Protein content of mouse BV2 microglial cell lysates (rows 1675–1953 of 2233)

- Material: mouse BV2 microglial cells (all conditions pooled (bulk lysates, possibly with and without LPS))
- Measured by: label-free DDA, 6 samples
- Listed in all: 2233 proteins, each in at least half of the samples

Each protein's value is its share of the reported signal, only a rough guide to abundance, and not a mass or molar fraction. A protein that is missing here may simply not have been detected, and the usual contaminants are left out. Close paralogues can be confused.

- Mpi	60 ppm
- Asrgl1	60 ppm
- Dbt	60 ppm
- Son	60 ppm
- Rilpl2	60 ppm
- Tex101	60 ppm, seen in 5 of 6
- Hspa1l	60 ppm
- Aacs	59 ppm
- Srxn1	59 ppm, seen in 5 of 6
- Wbp2	59 ppm
- Cisd2	59 ppm
- Vbp1	59 ppm
- Gigyf2	59 ppm
- Lcp2	59 ppm
- Ndrg3	59 ppm, seen in 5 of 6
- Smarcc1	59 ppm
- Ndufs5	59 ppm
- Map1lc3b/Map1lc3a	59 ppm
- H1-2	59 ppm, seen in 5 of 6
- Ppa2	59 ppm
- Tomm22	59 ppm
- Cdk18	59 ppm
- Ccar1	59 ppm
- Ubl7	58 ppm
- Pes1	58 ppm
- Map2k2	58 ppm
- Ist1	58 ppm
- Nle1	58 ppm
- Colec12	58 ppm
- Nae1	58 ppm
- Tradd	58 ppm
- Wdr81	58 ppm
- Nup107	58 ppm
- Cops7a	58 ppm
- Grk2/Grk3	58 ppm
- Cert1	57 ppm
- Gmds	57 ppm, seen in 5 of 6
- Gns	57 ppm
- Gpd2	57 ppm
- Haus8	57 ppm, seen in 5 of 6
- Slc25a24	57 ppm
- Hnrnpul1	57 ppm, seen in 5 of 6
- Eif2b5	57 ppm
- Pus7	57 ppm
- Capn2	57 ppm
- Wdr4	57 ppm
- Arhgap45	57 ppm
- Ankfy1	57 ppm
- Abcd2	56 ppm, seen in 5 of 6
- Pgrmc1	56 ppm, seen in 5 of 6
- Rab9a	56 ppm
- Akr7a2	56 ppm
- Dkc1	56 ppm
- Capn1	56 ppm
- Ctnnbl1	56 ppm
- Ccdc47	56 ppm
- Gss	56 ppm
- Ctps2	56 ppm
- Wasf2	56 ppm
- Emd	56 ppm
- Gatad2b	56 ppm
- Btk	56 ppm
- Afdn	56 ppm
- Trmt6	56 ppm
- Lancl2	56 ppm
- Vps11	55 ppm
- Necap1	55 ppm
- Nmral1	55 ppm, seen in 5 of 6
- Ndufb9	55 ppm
- Adissp	55 ppm
- Emc1	55 ppm
- Ubl4a	55 ppm
- Asah1	55 ppm
- Ppp6r3	55 ppm
- Plcg1	55 ppm
- Isoc1	55 ppm
- Asph	55 ppm
- Gar1	55 ppm
- Pld4	55 ppm
- Nup43	54 ppm
- Pacsin2	54 ppm, seen in 5 of 6
- Slc25a11	54 ppm
- Kcnab2	54 ppm
- Bcas2	54 ppm
- Pex14	54 ppm
- Osbp	54 ppm
- Sra1	54 ppm
- Sart1	54 ppm
- Frg1	54 ppm
- Plcb2	54 ppm
- Lap3	54 ppm
- Gatd3	54 ppm
- Bag1	54 ppm
- Arhgef2	54 ppm
- Cmtr1	53 ppm
- Tbc1d15	53 ppm
- Prpf38a	53 ppm
- Fam20c	53 ppm, seen in 5 of 6
- Kctd12	53 ppm
- RtcA	53 ppm
- Pdxdc1	53 ppm
- Hddc2	53 ppm
- Alcam	53 ppm
- Aldh16a1	53 ppm
- Ppig	52 ppm
- Pak1ip1	52 ppm
- Commd4	52 ppm
- Tma16	52 ppm
- Smndc1	52 ppm
- Map4	52 ppm
- Mecr	52 ppm
- Myo1c	52 ppm
- Trip13	52 ppm
- Dip2b	52 ppm
- Mroh1	52 ppm
- Lipa	52 ppm, seen in 5 of 6
- Ckap5	52 ppm
- Otulin	52 ppm
- Map2k4	52 ppm
- Pycr2	52 ppm
- Nfkb1	51 ppm
- Steap3	51 ppm
- Mcrip1	51 ppm, seen in 5 of 6
- Fundc2	51 ppm, seen in 5 of 6
- Itga5	51 ppm
- Oxr1	51 ppm, seen in 5 of 6
- Tcerg1	51 ppm
- Usp7	51 ppm
- Pus1	51 ppm
- Trappc2l	51 ppm, seen in 5 of 6
- Ilk	51 ppm, seen in 5 of 6
- Src/Yes1	51 ppm
- Ado	51 ppm
- Commd9	51 ppm
- Saa3	51 ppm, seen in 3 of 6
- Thoc5	50 ppm
- Atg3	50 ppm
- Pdlim5	50 ppm
- Gripap1	50 ppm
- Cc2d1b	50 ppm
- Tfg	50 ppm
- Snx8	50 ppm
- Fads1	50 ppm
- Msh6	50 ppm
- Cebpb	50 ppm
- Faf1	50 ppm, seen in 5 of 6
- Icam1	50 ppm
- Htatip2	50 ppm
- Ncln	49 ppm
- Vps16	49 ppm
- Nisch	49 ppm
- Ubr4	49 ppm
- Pitrm1	49 ppm
- Stam2	49 ppm
- Txn2	49 ppm
- Lss	49 ppm
- Psmf1	48 ppm
- Rbm12	48 ppm
- Stat3	48 ppm
- Ago2/Ago3	48 ppm
- Brix1	48 ppm
- Smchd1	48 ppm
- Aifm2	48 ppm, seen in 5 of 6
- Snx4	48 ppm
- Serpinb9b	48 ppm
- Cstf1	48 ppm, seen in 5 of 6
- Vrk1	48 ppm
- Ube2a	48 ppm, seen in 5 of 6
- Vav3	48 ppm
- Gorasp2	48 ppm, seen in 5 of 6
- Ifi207	48 ppm
- Dnajc3	48 ppm, seen in 5 of 6
- Napg	48 ppm
- Map3k20	47 ppm
- Pacc1	47 ppm
- Cul2	47 ppm
- Prrc2a	47 ppm
- Tdrkh	47 ppm
- Ccnt1	47 ppm
- Cryzl1	47 ppm
- Mad2l1	47 ppm
- Ifi211/Ifi205a	47 ppm, seen in 3 of 6
- Fbxo22	47 ppm
- Nudt14	46 ppm, seen in 5 of 6
- Ndufb4	46 ppm
- Sec24b	46 ppm
- Atad3a	46 ppm, seen in 5 of 6
- Atad1	46 ppm
- Dpm1	46 ppm
- Nfkb2	46 ppm, seen in 5 of 6
- Kti12	46 ppm
- Eif2b4	46 ppm
- Commd3	45 ppm, seen in 5 of 6
- Ifi35	45 ppm
- Ogt	45 ppm
- Cherp	45 ppm, seen in 5 of 6
- Rab5b	45 ppm, seen in 5 of 6
- Samsn1	45 ppm
- Hdgfl2/Hdgfl3	45 ppm
- Strn3	45 ppm
- Cdc42bpb	45 ppm
- Strn	45 ppm
- Elp3	44 ppm
- Man2b1	44 ppm, seen in 5 of 6
- Cul3	44 ppm
- Vps18	44 ppm
- Coro7	44 ppm
- Gk	44 ppm
- Npepl1	44 ppm
- Tjp2	44 ppm
- Pold1	44 ppm, seen in 5 of 6
- Apip	44 ppm
- Pepd	44 ppm
- Acot9/Acot10	44 ppm
- Eif2b3	44 ppm
- Plod1	44 ppm
- Skic3	44 ppm
- Hdhd2	43 ppm
- Oga	43 ppm
- Trpv2	43 ppm, seen in 5 of 6
- Pelp1	42 ppm
- Psmg2	42 ppm
- Poldip3	42 ppm, seen in 4 of 6
- Ipo11	42 ppm
- Nup54	42 ppm, seen in 5 of 6
- Ccar2	42 ppm
- Epb41	42 ppm
- Gpd1l	42 ppm, seen in 5 of 6
- Irf5	42 ppm
- Riox2	42 ppm, seen in 5 of 6
- Gemin5	41 ppm
- Pus10	41 ppm
- Ethe1	41 ppm
- Huwe1	41 ppm
- Ppp1r18	41 ppm
- Rbm17	41 ppm
- Spart	41 ppm
- Pds5a	41 ppm
- Nrbp1	41 ppm
- Nup205	41 ppm
- Nploc4	41 ppm
- Gbp2/Gbp1	40 ppm, seen in 3 of 6
- Ube3a	40 ppm
- Sh3gl1	40 ppm
- Ndufs7	40 ppm
- Tns3	40 ppm
- Zc3hav1	40 ppm
- Pals2	40 ppm
- Fkbp15	40 ppm
- Rcn1	40 ppm
- Nup88	40 ppm
- Vps50	40 ppm
- Ntmt1	40 ppm
- Nt5c3b	40 ppm
- Rabep1	39 ppm
- Stk4	39 ppm
- Fxr2	39 ppm
- Plekha2	39 ppm, seen in 5 of 6
- Rnaseh2b	39 ppm, seen in 5 of 6
- Dohh	39 ppm
- Arfgef2	39 ppm
- Atp7a	39 ppm
- Eps15	39 ppm
- Vps36	39 ppm
- Thoc2	39 ppm
- Fam114a2	38 ppm
- Pno1	38 ppm
- Zpr1	38 ppm, seen in 5 of 6
- Vps39	38 ppm
- Dock7	38 ppm
- Snx18	38 ppm
- Ubr7	38 ppm
- Ttc27	38 ppm
- Golph3l	38 ppm
- Dgkz	38 ppm
- Sqor	37 ppm
- Heatr3	37 ppm
- Vps45	37 ppm
- Shc1/Shc2	37 ppm, seen in 5 of 6